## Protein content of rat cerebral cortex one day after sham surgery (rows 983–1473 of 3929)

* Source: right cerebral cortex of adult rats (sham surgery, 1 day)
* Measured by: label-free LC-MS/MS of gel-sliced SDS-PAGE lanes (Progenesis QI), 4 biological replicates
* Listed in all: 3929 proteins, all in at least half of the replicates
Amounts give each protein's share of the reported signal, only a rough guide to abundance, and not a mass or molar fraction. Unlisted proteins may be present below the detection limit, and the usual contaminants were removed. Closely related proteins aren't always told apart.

Q4QQV0: 190 ppm; Gars1 (Glycine--tRNA ligase): 190 ppm; Ppp1r9a (Neurabin-1): 190 ppm; Q5BJS6: 190 ppm; Idh2 (Isocitrate dehydrogenase [NADP], mitochondrial): 190 ppm; Ap3s2 (Adaptor related protein complex 3 subunit sigma 2): 190 ppm; Grin1 (Glutamate receptor ionotropic, NMDA 1): 190 ppm; Trap1 (Heat shock protein 75 kDa, mitochondrial): 190 ppm; Chmp6 (Charged multivesicular body protein 6): 190 ppm; Q4V8E2: 190 ppm; Nsfl1c (NSFL1 cofactor p47): 190 ppm; Tmx1 (Thioredoxin-related transmembrane protein 1): 190 ppm; Copz1 (Coatomer subunit zeta): 190 ppm; Sorbs1 (Sorbin and SH3 domain containing 1): 190 ppm; Vps25 (Vacuolar protein-sorting-associated protein 25): 190 ppm; Sult4a1 (Sulfotransferase 4A1): 190 ppm; Ttyh1 (Protein tweety homolog 1): 190 ppm; Cyb5r1 (NADH-cytochrome b5 reductase): 190 ppm; Nrxn1 (Neurexin-1-beta): 180 ppm; Rab23 (Ras-related protein Rab-23): 180 ppm.
Mtx2 (Metaxin 2): 180 ppm; Psmd2 (26S proteasome non-ATPase regulatory subunit 2): 180 ppm; Ppt1 (Palmitoyl-protein thioesterase 1): 180 ppm; Fbxo2 (Neural F box protein NFB42): 180 ppm; Myef2 (Myelin expression factor 2): 180 ppm; Rab31 (RAB31, member RAS oncogene family): 180 ppm; Cadm1 (Cell adhesion molecule 1): 180 ppm; Nudt11 (Diphosphoinositol polyphosphate phosphohydrolase 3-alpha): 180 ppm; Anxa4 (Annexin A4): 180 ppm; B2RZB7: 180 ppm; Nebl (Nebulette): 180 ppm; Purb (Transcriptional regulator protein Pur-beta): 180 ppm; Gnas (Guanine nucleotide-binding protein G(s) subunit alpha isoforms XLas): 180 ppm; Clpp (ATP-dependent Clp protease proteolytic subunit): 180 ppm; Sh3gl1 (Endophilin-A2): 180 ppm; Tmx2 (Thioredoxin-related transmembrane protein 2): 180 ppm; Tmem163 (Transmembrane protein 163): 180 ppm; Dync1i1 (Cytoplasmic dynein 1 intermediate chain 1): 180 ppm; Cops3 (COP9 signalosome complex subunit 3): 180 ppm; Cnpy2 (Canopy FGF signaling regulator 2): 180 ppm.
Acad9 (Complex I assembly factor ACAD9, mitochondrial): 180 ppm; Tmt1a (Thiol methyltransferase 1A): 180 ppm; Vcl (Vinculin): 180 ppm; Shank1 (SH3 and multiple ankyrin repeat domains protein 1): 180 ppm; Hint3 (Adenosine 5'-monophosphoramidase HINT3): 180 ppm; Iah1 (Isoamyl acetate-hydrolyzing esterase 1 homolog): 180 ppm; Prkce/Prkch (Protein kinase C epsilon type): 180 ppm; Itpr1 (Inositol 1,4,5-trisphosphate receptor): 180 ppm; Pclo (Protein piccolo): 180 ppm; Lamc1 (Laminin subunit gamma-1): 180 ppm; Psmc2 (26S proteasome regulatory subunit 7): 180 ppm; Pi4ka (1-phosphatidylinositol 4-kinase): 180 ppm; Kif5b (Kinesin-1 heavy chain): 180 ppm; Slc12a2 (Solute carrier family 12 member 2): 180 ppm; Mpp2 (MAGUK p55 subfamily member 2): 180 ppm; COX1 (Cytochrome c oxidase subunit 1): 180 ppm; Q7TP24 (Signal recognition particle receptor subunit beta): 180 ppm; Actr1a (Alpha-centractin): 180 ppm; Fxyd6 (FXYD domain-containing ion transport regulator 6): 180 ppm; Tspan2 (Tetraspanin-2): 170 ppm.
Pgm2l1 (Phosphoglucomutase 2-like 1): 170 ppm; L1cam (L1 cell adhesion molecule): 170 ppm; Hbb-bs (Globin a3): 170 ppm; Ssr4 (Translocon-associated protein subunit delta): 170 ppm; Rps23 (Small ribosomal subunit protein uS12): 170 ppm; Mecp2 (Methyl-CpG-binding protein 2): 170 ppm; Fgf12/Fgf14 (Fibroblast growth factor 12): 170 ppm; Q6AY58: 170 ppm; Rgs7 (Regulator of G-protein signaling 7): 170 ppm; Lrpprc (Leucine-rich PPR motif-containing protein, mitochondrial): 170 ppm; Ckap5 (Cytoskeleton-associated protein 5): 170 ppm; Stoml2 (Stomatin-like protein 2, mitochondrial): 170 ppm; Eef1g (Elongation factor 1-gamma): 170 ppm; Tmod2 (Tropomodulin-2): 170 ppm; Col1a2 (Collagen type I alpha 2 chain): 170 ppm; Ier3ip1 (Immediate early response 3-interacting protein 1): 170 ppm; Bri3bp (Bri3 binding protein): 170 ppm; Eef1d (Elongation factor 1-delta): 170 ppm; CA123_RAT: 170 ppm; Lingo1 (Lingo1 protein): 170 ppm.
Snd1 (Staphylococcal nuclease domain-containing protein 1): 170 ppm; Adrm1 (Proteasomal ubiquitin receptor ADRM1): 170 ppm; Eif4b (Eukaryotic translation initiation factor 4B): 170 ppm; Rab4b (Ras-related protein Rab-4B): 170 ppm; Strap (Serine-threonine kinase receptor-associated protein): 170 ppm; D3ZNK1: 170 ppm; Rpn1 (Dolichyl-diphosphooligosaccharide--protein glycosyltransferase subunit 1): 170 ppm; Rufy3 (Protein RUFY3): 170 ppm; Prepl (Prolyl endopeptidase): 170 ppm; Trappc5 (Trafficking protein particle complex subunit 5): 170 ppm; Picalm (Phosphatidylinositol binding clathrin assembly protein): 170 ppm; Dlg3 (Disks large homolog 3): 170 ppm; Ndufa10l1 (NADH dehydrogenase [ubiquinone] 1 alpha subcomplex subunit 10, mitochondrial): 170 ppm; Map2k4 (Dual specificity mitogen-activated protein kinase kinase 4): 170 ppm; Nudc (Nuclear migration protein nudC): 170 ppm; Grin2b (Glutamate receptor ionotropic, NMDA 2B): 170 ppm; Prep (Prolyl endopeptidase): 170 ppm; Tln2 (Talin 2): 170 ppm; Cask (Calcium/calmodulin dependent serine protein kinase): 170 ppm; Ogdhl (2-oxoglutarate dehydrogenase-like, mitochondrial): 170 ppm.
Ppm1e (Protein phosphatase 1E): 170 ppm; Jpt1 (HN1): 170 ppm; Aimp1 (Aminoacyl tRNA synthetase complex-interacting multifunctional protein 1): 170 ppm; Hnrnpf (Heterogeneous nuclear ribonucleoprotein F): 170 ppm; Pdhx (Dihydrolipoamide acetyltransferase component of pyruvate dehydrogenase complex): 170 ppm; Cd200 (Cd200 molecule): 160 ppm; Jagn1 (Protein jagunal homolog 1): 160 ppm; Me3 (Malic enzyme): 160 ppm; Usp14 (Ubiquitin carboxyl-terminal hydrolase): 160 ppm; AABR07026048.1 (Large ribosomal subunit protein uL6): 160 ppm; Psmb8 (Proteasome subunit beta): 160 ppm; Ppfia3 (PTPRF interacting protein alpha 3): 160 ppm; Ppme1 (Protein phosphatase methylesterase 1): 160 ppm; A0A096MKE2: 160 ppm; Psmd8 (26S proteasome non-ATPase regulatory subunit 8): 160 ppm; Pcdh1 (Protocadherin 1): 160 ppm; Psd3 (Pleckstrin and Sec7 domain containing 3): 160 ppm; Tprg1l (Tumor protein p63-regulated gene 1-like protein): 160 ppm; Srm (Spermidine synthase): 160 ppm; Cdh13 (Cadherin-13): 160 ppm.
Lancl2 (LanC-like protein 2): 160 ppm; Ngef (Ephexin-1): 160 ppm; Vat1 (Synaptic vesicle membrane protein VAT-1 homolog): 160 ppm; Copa (Coatomer subunit alpha): 160 ppm; Capn2 (Calpain-2 catalytic subunit): 160 ppm; Rpl18a (Large ribosomal subunit protein eL20): 160 ppm; Ola1 (Obg-like ATPase 1): 160 ppm; Nherf1 (Na(+)/H(+) exchange regulatory cofactor NHE-RF1): 160 ppm; Cadps (Calcium-dependent secretion activator 1): 160 ppm; Stx7 (Syntaxin-7): 160 ppm; Acsf2 (Medium-chain acyl-CoA ligase ACSF2, mitochondrial): 160 ppm; Denr (Density-regulated protein): 160 ppm; Vcan (Versican core protein): 160 ppm; Mblac2 (Acyl-coenzyme A thioesterase MBLAC2): 160 ppm; Homer1 (Homer protein homolog 1): 160 ppm; plec1 (Plectin): 160 ppm; Slk (non-specific serine/threonine protein kinase): 160 ppm; Gabarapl2 (Gamma-aminobutyric acid receptor-associated protein-like 2): 160 ppm; Gphn (Gephyrin): 160 ppm; Afg3l2 (AFG3 like matrix AAA peptidase subunit 2): 160 ppm.
Lgals1 (Galectin-1): 160 ppm; Grm5 (Metabotropic glutamate receptor 5): 160 ppm; Phgdh (D-3-phosphoglycerate dehydrogenase): 160 ppm; Cryl1 (Lambda-crystallin homolog): 160 ppm; Msn (Moesin): 160 ppm; Actr1b (Beta-centractin): 160 ppm; Ganab (Glucosidase II alpha subunit): 160 ppm; Plxna4 (Plexin-A4): 160 ppm; Nme3 (Nucleoside diphosphate kinase): 160 ppm; Gmps (GMP synthase [glutamine-hydrolyzing]): 160 ppm; Gsk3b (Glycogen synthase kinase-3 beta): 160 ppm; Sbf1 (SET binding factor 1): 160 ppm; Ptk2b (Protein-tyrosine kinase 2-beta): 160 ppm; Psmc6 (26S proteasome regulatory subunit 10B): 160 ppm; Lars1 (Leucine--tRNA ligase, cytoplasmic): 160 ppm; Tmem126a (Transmembrane protein 126A): 160 ppm; Ak3 (GTP:AMP phosphotransferase AK3, mitochondrial): 160 ppm; Kif5c (Kinesin heavy chain isoform 5C): 160 ppm; Prkcsh (Glucosidase 2 subunit beta): 150 ppm; Psmc5 (26S proteasome regulatory subunit 8): 150 ppm.
Dctn2 (Dynactin subunit 2): 150 ppm; A0A0G2K0J9: 150 ppm; Aldh1l1 (10-formyltetrahydrofolate dehydrogenase): 150 ppm; Kif5a (Kinesin heavy chain isoform 5A): 150 ppm; Tpm4 (Tropomyosin alpha-4 chain): 150 ppm; Ube2k (Ubiquitin-conjugating enzyme E2K): 150 ppm; Ndufs5 (NADH dehydrogenase [ubiquinone] iron-sulfur protein 5): 150 ppm; Hnrnpab (Heterogeneous nuclear ribonucleoprotein A/B): 150 ppm; Maoa (Amine oxidase [flavin-containing] A): 150 ppm; Wasf1 (Actin-binding protein WASF1): 150 ppm; Brk1 (Protein BRICK1): 150 ppm; Rpl37a (Large ribosomal subunit protein eL43): 150 ppm; Mras (Ras-related protein M-Ras): 150 ppm; Dync1i2 (Cytoplasmic dynein 1 intermediate chain 2): 150 ppm; Lrba (Lipopolysaccharide-responsive and beige-like anchor protein): 150 ppm; Vps37b (VPS37B subunit of ESCRT-I): 150 ppm; Septin4 (Septin-4): 150 ppm; Tomm34 (Mitochondrial import receptor subunit TOM34): 150 ppm; Ptpn23 (Tyrosine-protein phosphatase non-receptor type 23): 150 ppm; Gpd2 (Glycerol-3-phosphate dehydrogenase, mitochondrial): 150 ppm.
Cirbp (Cold-inducible RNA-binding protein): 150 ppm; Kif1a/Kif1c (Kinesin-like protein KIF1A): 150 ppm; Cttn (Src substrate cortactin): 150 ppm; Ubqln2 (Ubiquilin 2): 150 ppm; Vps26b (VPS26 retromer complex component B): 150 ppm; Snrpc (U1 small nuclear ribonucleoprotein C): 150 ppm; Mink1 (non-specific serine/threonine protein kinase): 150 ppm; Prkar2a (cAMP-dependent protein kinase type II-alpha regulatory subunit): 150 ppm; Rhot1 (Ras homolog gene family member T1): 150 ppm; Snph (Syntaphilin): 150 ppm; Atp6v1g1 (V-type proton ATPase subunit G): 150 ppm; Wbp2 (WW domain-binding protein 2): 150 ppm; Lin7b (Protein lin-7 homolog B): 150 ppm; Bpnt1 (3'(2'),5'-bisphosphate nucleotidase 1): 150 ppm; Lmnb2 (Lamin B2): 150 ppm; Chmp4b (Charged multivesicular body protein 4B): 150 ppm; Gypc (Glycophorin-C): 150 ppm; Wfs1 (Wolframin ER transmembrane glycoprotein): 150 ppm; Bcat1 (Branched-chain-amino-acid aminotransferase, cytosolic): 150 ppm; Cops7a (ZH11 protein): 150 ppm.
Atl1 (Atlastin-1): 150 ppm; Caskin1 (Caskin-1): 150 ppm; Ppp1ca (Serine/threonine-protein phosphatase PP1-alpha catalytic subunit): 150 ppm; Echdc1 (Ethylmalonyl-CoA decarboxylase): 150 ppm; Eif1b (Eukaryotic translation initiation factor 1B): 150 ppm; Tpp2 (Tripeptidyl-peptidase 2): 150 ppm; Dnajb6 (DnaJ homolog subfamily B member 6): 150 ppm; Thop1 (Thimet oligopeptidase): 150 ppm; Srgap3 (SLIT-ROBO Rho GTPase-activating protein 3): 150 ppm; Itsn1 (Intersectin-1): 150 ppm; Ipo7 (Importin 7): 150 ppm; Ssr1 (Translocon-associated protein subunit alpha): 150 ppm; Bin1 (Myc box-dependent-interacting protein 1): 150 ppm; Arhgef2 (Rho guanine nucleotide exchange factor 2): 150 ppm; A0A096MK70: 150 ppm; Myo18a (Unconventional myosin-XVIIIa): 150 ppm; Mapk3 (Mitogen-activated protein kinase 3): 150 ppm; ND4 (NADH-ubiquinone oxidoreductase chain 4): 150 ppm; Lmnb1 (Lamin-B1): 150 ppm; Rpl35 (Large ribosomal subunit protein uL29): 150 ppm.
Cul3 (Cullin-3): 150 ppm; Hnrnph3 (Heterogeneous nuclear ribonucleoprotein H3): 140 ppm; Ppp1r7 (Protein phosphatase 1 regulatory subunit 7): 140 ppm; Psmb7 (Proteasome subunit beta type-7): 140 ppm; Gsta3 (Glutathione S-transferase alpha-3): 140 ppm; Nit2 (Omega-amidase NIT2): 140 ppm; Atp11b (Phospholipid-transporting ATPase): 140 ppm; Gabbr2 (Gamma-aminobutyric acid type B receptor subunit 2): 140 ppm; Hnrnpul2 (Heterogeneous nuclear ribonucleoprotein U-like 2): 140 ppm; Ppif (Peptidyl-prolyl cis-trans isomerase F, mitochondrial): 140 ppm; Q5U2S7: 140 ppm; Pitpnm1 (Membrane-associated phosphatidylinositol transfer protein 1): 140 ppm; Adap2 (Arf-GAP with dual PH domain-containing protein 2): 140 ppm; Gng10 (Guanine nucleotide-binding protein subunit gamma): 140 ppm; Ddx5 (Probable ATP-dependent RNA helicase DDX5): 140 ppm; Hsd17b4 (Peroxisomal multifunctional enzyme type 2): 140 ppm; Por (NADPH--cytochrome P450 reductase): 140 ppm; Cenpv (Centromere protein V): 140 ppm; Plaa (Phospholipase A-2-activating protein): 140 ppm; Clasp2 (CLIP-associating protein 2): 140 ppm.
Zwint (Outer kinetochore KNL1 complex subunit ZWINT): 140 ppm; Exoc3 (Exocyst complex component 3): 140 ppm; Eprs1 (Bifunctional glutamate/proline--tRNA ligase): 140 ppm; Emc4 (ER membrane protein complex subunit 4): 140 ppm; Rdx (Radixin): 140 ppm; Khsrp (KH-type splicing regulatory protein): 140 ppm; Cbx3 (Chromobox 3): 140 ppm; Rbm8a (RNA-binding protein 8A): 140 ppm; Ppp5c (Serine/threonine-protein phosphatase 5): 140 ppm; Timm50 (Mitochondrial import inner membrane translocase subunit TIM50): 140 ppm; Sccpdh (Saccharopine dehydrogenase-like oxidoreductase): 140 ppm; Ftl1l5 (Ferritin): 140 ppm; Ptma (Prothymosin alpha): 140 ppm; Rpl36l6 (60S ribosomal protein L36): 140 ppm; Scn2a/Scn9a (Sodium channel protein type 2 subunit alpha): 140 ppm; Sars1 (Serine--tRNA ligase, cytoplasmic): 140 ppm; Ddb1 (DNA damage-binding protein 1): 140 ppm; ATAD3_RAT: 140 ppm; Gsta4 (Glutathione S-transferase alpha-4): 140 ppm; App (Amyloid-beta precursor protein): 140 ppm.
Pip4k2b (Phosphatidylinositol 5-phosphate 4-kinase type-2 beta): 140 ppm; A0A0G2K2V1: 140 ppm; Rab12 (Ras-related protein Rab-12): 140 ppm; Trim28 (Transcription intermediary factor 1-beta): 140 ppm; Ap1g1 (AP-1 complex subunit gamma): 140 ppm; Eps15l1 (Epidermal growth factor receptor pathway substrate 15-like 1): 140 ppm; Ndufab1 (Acyl carrier protein): 140 ppm; Sorbs2 (Sorbin and SH3 domain-containing protein 2): 140 ppm; Rpl14 (Large ribosomal subunit protein eL14): 140 ppm; Ufc1 (Ubiquitin-fold modifier-conjugating enzyme 1): 140 ppm; Lamb2 (Laminin subunit beta-2): 140 ppm; Dync1li1 (Cytoplasmic dynein 1 light intermediate chain 1): 140 ppm; Uso1 (General vesicular transport factor p115): 140 ppm; Dnajb2 (LOC689593 protein): 140 ppm; Armc1 (Armadillo repeat-containing protein 1): 140 ppm; Ralb (Ras-related protein Ral-B): 140 ppm; Ilf2 (Interleukin enhancer-binding factor 2): 140 ppm; Mx2 (Interferon-induced GTP-binding protein Mx2): 140 ppm; Spr (Sepiapterin reductase): 140 ppm; Inpp4a (Inositol polyphosphate-4-phosphatase type I A): 140 ppm.
Gsta6 (Glutathione S-transferase A6): 140 ppm; B0BNJ4: 140 ppm; Gabra1/Gabra5 (Gamma-aminobutyric acid receptor subunit alpha-1): 140 ppm; Ttc9c (Tetratricopeptide repeat protein 9C): 140 ppm; Pdia6 (Protein disulfide-isomerase A6): 140 ppm; Nlgn1 (Neuroligin-1): 140 ppm; G3bp2 (Ras GTPase-activating protein-binding protein 2): 140 ppm; Slc1a4 (Amino acid transporter): 140 ppm; Lamtor3 (Ragulator complex protein LAMTOR3): 130 ppm; Nrxn3 (Neurexin-3): 130 ppm; Tpd52 (Tumor protein D52): 130 ppm; Lsm2 (LSM2 homolog, U6 small nuclear RNA and mRNA degradation associated): 130 ppm; Arl1 (ADP-ribosylation factor-like protein 1): 130 ppm; Gad1 (Glutamate decarboxylase 1): 130 ppm; A0A0H2UI07: 130 ppm; Rgs7bp (Regulator of G-protein signaling 7-binding protein): 130 ppm; Pfas (Phosphoribosylformylglycinamidine synthase): 130 ppm; Rplp1 (Large ribosomal subunit protein P1): 130 ppm; Gucy1b1 (Guanylate cyclase soluble subunit beta-1): 130 ppm; Gstz1 (Maleylacetoacetate isomerase): 130 ppm.
Adprh (ADP-ribosylhydrolase ARH1): 130 ppm; Gcsh (Glycine cleavage system H protein, mitochondrial): 130 ppm; Pde1b (Dual specificity calcium/calmodulin-dependent 3',5'-cyclic nucleotide phosphodiesterase 1B): 130 ppm; Btf3 (Transcription factor BTF3): 130 ppm; Eif3j (Eukaryotic translation initiation factor 3 subunit J): 130 ppm; Hmgb1 (High mobility group protein B1): 130 ppm; Rims1 (Regulating synaptic membrane exocytosis protein 1): 130 ppm; Mtcl3 (MTCL family member 3): 130 ppm; Snrpd3 (Small nuclear ribonucleoprotein Sm D3): 130 ppm; Ldhal6b (L-lactate dehydrogenase): 130 ppm; A0A0G2K8H0: 130 ppm; Ivd (Isovaleryl-CoA dehydrogenase, mitochondrial): 130 ppm; Eri3 (ERI1 exoribonuclease family member 3): 130 ppm; C2cd2l (RCG58016): 130 ppm; Cops6 (COP9 signalosome complex subunit 6): 130 ppm; Isca2 (Iron-sulfur cluster assembly 2): 130 ppm; D3ZZM9: 130 ppm; Mtor (Serine/threonine-protein kinase mTOR): 130 ppm; Pdap1 (28 kDa heat- and acid-stable phosphoprotein): 130 ppm; Nudt2 (Bis(5'-nucleosyl)-tetraphosphatase [asymmetrical]): 130 ppm.
Fhit (Bis(5'-adenosyl)-triphosphatase): 130 ppm; Nap1l4 (Nucleosome assembly protein 1-like 4): 130 ppm; Tp53i11 (Tumor protein p53-inducible protein 11): 130 ppm; Tmem30a (Cell cycle control protein 50A): 130 ppm; Commd7 (COMM domain containing 7): 130 ppm; Timm10 (Mitochondrial import inner membrane translocase subunit Tim10): 130 ppm; Diablo (Diablo IAP-binding mitochondrial protein): 130 ppm; Ppp2r2a/Ppp2r2b (Serine/threonine-protein phosphatase 2A 55 kDa regulatory subunit B alpha isoform): 130 ppm; Mat2b (Methionine adenosyltransferase 2 subunit beta): 130 ppm; Plpbp (Pyridoxal phosphate homeostasis protein): 130 ppm; Rpl32l3 (Ribosomal protein L32 like 3): 130 ppm; Scai (Protein SCAI): 130 ppm; 6430548M08Rikl (RIKEN cDNA 6430548M08 gene like): 130 ppm; Csnk2a1 (Casein kinase II subunit alpha): 130 ppm; Mthfd1 (C-1-tetrahydrofolate synthase, cytoplasmic): 130 ppm; Chl1 (Neural cell adhesion molecule L1-like protein): 130 ppm; Guk1 (Guanylate kinase): 130 ppm; Igsf21 (Immunoglobulin superfamily member 21): 130 ppm; Cdh2 (Cadherin-2): 130 ppm; Pgd (6-phosphogluconate dehydrogenase, decarboxylating): 130 ppm.
Sort1 (Sortilin): 130 ppm; Grm2/Grm4 (Metabotropic glutamate receptor 2): 130 ppm; Acadl (Long-chain specific acyl-CoA dehydrogenase, mitochondrial): 130 ppm; Acaa2 (Acetyl-CoA acyltransferase 2): 130 ppm; Enpp1 (Ectonucleotide pyrophosphatase/phosphodiesterase family member 1): 130 ppm; Emc2 (ER membrane protein complex subunit 2): 130 ppm; Unc13a (Protein unc-13 homolog A): 130 ppm; Stxbp5 (Syntaxin-binding protein 5): 130 ppm; Rabl6 (RAB, member RAS oncogene family-like 6): 130 ppm; Psmd11 (26S proteasome non-ATPase regulatory subunit 11): 130 ppm; Safb (Scaffold attachment factor B): 130 ppm; Tmem100 (Transmembrane protein 100): 130 ppm; Cnbp (CCHC-type zinc finger nucleic acid binding protein): 130 ppm; Tjp1 (Tight junction protein ZO-1): 130 ppm; Ube3a (HECT-type E3 ubiquitin transferase): 130 ppm; Tpd52l2 (Tumor protein D54): 130 ppm; Mpst (3-mercaptopyruvate sulfurtransferase): 130 ppm; Ech1 (Delta(3,5)-Delta(2,4)-dienoyl-CoA isomerase, mitochondrial): 130 ppm; Nlgn3 (Neuroligin 3): 120 ppm; Hdgfl3 (Hepatoma-derived growth factor-related protein 3): 120 ppm.
Lta4h (Leukotriene A-4 hydrolase): 120 ppm; Mthfd1l (Monofunctional C1-tetrahydrofolate synthase, mitochondrial): 120 ppm; Eif4g1 (Eukaryotic translation initiation factor 4 gamma 1): 120 ppm; Bax (Apoptosis regulator BAX): 120 ppm; Dnm3 (Dynamin-3): 120 ppm; Vps26a (Vacuolar protein sorting-associated protein 26A): 120 ppm; Ctnnd2 (Catenin delta-2): 120 ppm; Glrx3 (Glutaredoxin-3): 120 ppm; Itm2c (Integral membrane protein 2C): 120 ppm; Itpka/Itpkb (Inositol-trisphosphate 3-kinase A): 120 ppm; Adam23 (ADAM metallopeptidase domain 23): 120 ppm; Nudcd2 (NudC domain-containing protein 2): 120 ppm; Fam136a (Protein FAM136A): 120 ppm; Hnrnph1 (Heterogeneous nuclear ribonucleoprotein H2): 120 ppm; Lrrc7 (Leucine-rich repeat-containing protein 7): 120 ppm; Jup (Junction plakoglobin): 120 ppm; Dpp7 (Dipeptidyl peptidase 2): 120 ppm; Sipa1l1 (Signal-induced proliferation-associated 1-like protein 1): 120 ppm; Iars1 (Iars protein): 120 ppm; Tnc (Tenascin): 120 ppm.
Mdp1 (Magnesium-dependent phosphatase 1): 120 ppm; Ppm1h (Protein phosphatase 1H): 120 ppm; Timm8a2 (Mitochondrial import inner membrane translocase subunit): 120 ppm; D3ZMS0: 120 ppm; Lypla1 (Acyl-protein thioesterase 1): 120 ppm; Aldh2 (aldehyde dehydrogenase (NAD(+))): 120 ppm; Agap2 (Arf-GAP with GTPase, ANK repeat and PH domain-containing protein 2): 120 ppm; Emc6 (ER membrane protein complex subunit 6): 120 ppm; Actr10 (Actin-related protein 10): 120 ppm; Eea1 (Early endosome antigen 1): 120 ppm; Prkaca (cAMP-dependent protein kinase catalytic subunit alpha): 120 ppm; Cep170b (Centrosomal protein 170B): 120 ppm; Gfer (FAD-linked sulfhydryl oxidase ALR): 120 ppm; Pdcd6ip (Programmed cell death 6-interacting protein): 120 ppm; Copb1 (Coatomer subunit beta): 120 ppm; Ppp2r5d (Serine/threonine-protein phosphatase 2A 56 kDa regulatory subunit): 120 ppm; Mtres1 (Mitochondrial transcription rescue factor 1): 120 ppm; Tars1 (Threonine--tRNA ligase 1, cytoplasmic): 120 ppm; A0A0G2K394: 120 ppm; Gpnmb (Transmembrane glycoprotein NMB): 120 ppm.
G6pdx (Glucose-6-phosphate 1-dehydrogenase): 120 ppm; Hsdl1 (Inactive hydroxysteroid dehydrogenase-like protein 1): 120 ppm; Coro1c (Coronin): 120 ppm; Ddx3x (RNA helicase): 120 ppm; Kif21a (Kinesin family member 21A): 120 ppm; A0A0G2JW28: 120 ppm; Ryr2 (Ryanodine receptor 2): 120 ppm; Mat2a (S-adenosylmethionine synthase isoform type-2): 120 ppm; Map2k6 (mitogen-activated protein kinase kinase): 120 ppm; Ipo9 (Importin 9): 120 ppm; Psmd13 (26S proteasome non-ATPase regulatory subunit 13): 120 ppm; Arfgef2 (Brefeldin A-inhibited guanine nucleotide-exchange protein 2): 120 ppm; D3Z8I7: 120 ppm; Kif21b (Kinesin family member 21B): 120 ppm; Ppil1 (Peptidyl-prolyl cis-trans isomerase): 120 ppm; Sec61gl2 (Protein transport protein Sec61 subunit gamma): 120 ppm; Pdk2 (Protein-serine/threonine kinase): 120 ppm; Ggt7 (Glutathione hydrolase 7): 120 ppm; Snrpa1 (Small nuclear ribonucleoprotein polypeptide A'): 120 ppm; Ptgr2 (Prostaglandin reductase 2): 120 ppm.
Rgs10 (Regulator of G-protein signaling 10): 120 ppm; Rac2 (small monomeric GTPase): 120 ppm; Trappc4 (Trafficking protein particle complex subunit 4): 120 ppm; Tmsb10 (Thymosin beta-10): 120 ppm; Eif4a1 (RNA helicase): 120 ppm; Naxd (ATP-dependent (S)-NAD(P)H-hydrate dehydratase): 120 ppm; Comtd1 (Catechol-O-methyltransferase domain containing 1): 120 ppm; Pycr3 (Pyrroline-5-carboxylate reductase 3): 120 ppm; Twf1 (Twinfilin-1): 120 ppm; Gria3 (Glutamate receptor): 120 ppm; Huwe1 (HECT, UBA and WWE domain containing E3 ubiquitin protein ligase 1): 120 ppm; Alyref (Aly/REF export factor): 120 ppm; Coa3 (Cytochrome c oxidase assembly factor 3): 120 ppm; Sparcl1 (SPARC-like protein 1): 120 ppm; Mff (Mitochondrial fission factor): 120 ppm; Pcyox1 (Prenylcysteine oxidase 1): 120 ppm; Phactr1 (Phosphatase and actin regulator 1): 120 ppm; Magmas-ps1 (Mitochondrial import inner membrane translocase subunit TIM16): 120 ppm; Fus (Fus RNA binding protein): 120 ppm; Lyz2 (lysozyme): 120 ppm.
H1-5 (Histone H1.5): 120 ppm; Rpl3 (Large ribosomal subunit protein uL3): 120 ppm; Vps28 (Vacuolar protein sorting-associated protein 28 homolog): 120 ppm; Camsap2 (Calmodulin-regulated spectrin-associated protein 2): 120 ppm; Hadhb (Trifunctional enzyme subunit beta, mitochondrial): 120 ppm; Tmco1 (Calcium load-activated calcium channel): 120 ppm; A0A0G2JSU3: 120 ppm; Iqsec2 (IQ motif and Sec7 domain ArfGEF 2): 120 ppm; Gpx1 (Glutathione peroxidase): 120 ppm; Apod (Apolipoprotein D): 110 ppm; Anxa1 (Annexin A1): 110 ppm; Dnaja1 (DnaJ homolog subfamily A member 1): 110 ppm; B2RZB5: 110 ppm; Abhd6 (Monoacylglycerol lipase ABHD6): 110 ppm; Gps1 (G protein pathway suppressor 1): 110 ppm; Ccny (Cyclin Y): 110 ppm; Krba1 (KRAB-A domain containing 1): 110 ppm; ENSRNOG00000070169 (Ig-like domain-containing protein): 110 ppm; Eif3b (Eukaryotic translation initiation factor 3 subunit B): 110 ppm; Epn1 (Epsin 1): 110 ppm.
LOC100911361 (Heterogeneous nuclear ribonucleoprotein A3): 110 ppm; Cracdl (CRACD like): 110 ppm; Uqcc1 (Ubiquinol-cytochrome c reductase complex assembly factor 1): 110 ppm; B2RYN3: 110 ppm; Trappc2l (Trafficking protein particle complex subunit 2-like protein): 110 ppm; Pdia4 (Protein disulfide-isomerase A4): 110 ppm; Bola2 (BolA-like protein 2): 110 ppm; Cntn2 (Contactin-2): 110 ppm; Aldh7a1 (Alpha-aminoadipic semialdehyde dehydrogenase): 110 ppm; Ddx1 (ATP-dependent RNA helicase DDX1): 110 ppm; Timm22 (Mitochondrial import inner membrane translocase subunit Tim22): 110 ppm; Slc6a9 (Sodium- and chloride-dependent glycine transporter 1): 110 ppm; Eif2s1 (Eukaryotic translation initiation factor 2 subunit 1): 110 ppm; ACOC_RAT: 110 ppm; Fkbp2 (peptidylprolyl isomerase): 110 ppm; Cops4 (COP9 signalosome complex subunit 4): 110 ppm; Dars1 (Aspartate--tRNA ligase, cytoplasmic): 110 ppm; Nit1 (Deaminated glutathione amidase): 110 ppm; MMGT1_RAT: 110 ppm; Stxbp6 (Syntaxin-binding protein 6): 110 ppm.
Tceal6 (Transcription elongation factor A like 3): 110 ppm; O54725 (NonO/p54nrb homolog): 110 ppm; Chmp5 (Charged multivesicular body protein 5): 110 ppm; Hnrnpdl (Heterogeneous nuclear ribonucleoprotein D-like): 110 ppm; Tom1 (Target of myb1 homolog (Chicken)): 110 ppm; Slc25a10 (Mitochondrial dicarboxylate carrier): 110 ppm; Anks1b (Ankyrin repeat and sterile alpha motif domain-containing protein 1B): 110 ppm; Kcna2/Kcna3 (Potassium voltage-gated channel subfamily A member 2): 110 ppm; Dnaja2 (DnaJ homolog subfamily A member 2): 110 ppm; Rpl4 (Large ribosomal subunit protein uL4): 110 ppm; Ttr (Transthyretin): 110 ppm.